**Cryptococcus neoformans CNAG_05134 – Ornithine aminotransferase [J9VP99]**

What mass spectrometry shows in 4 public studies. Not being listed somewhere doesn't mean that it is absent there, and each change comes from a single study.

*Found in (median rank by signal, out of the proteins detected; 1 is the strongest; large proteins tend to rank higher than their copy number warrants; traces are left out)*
- cultured cells; #600 of 2700 (3 studies, 440 to 670)

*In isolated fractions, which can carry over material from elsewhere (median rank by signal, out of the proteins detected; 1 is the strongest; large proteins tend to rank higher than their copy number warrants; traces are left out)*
- cultured cells, cytoplasm; #140 of 820 (1 study)

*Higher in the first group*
- DMEM at 37°C and 5% CO2 vs YPD at 30°C, wild type — Cryptococcus neoformans KN99 cells — 2× (n=4)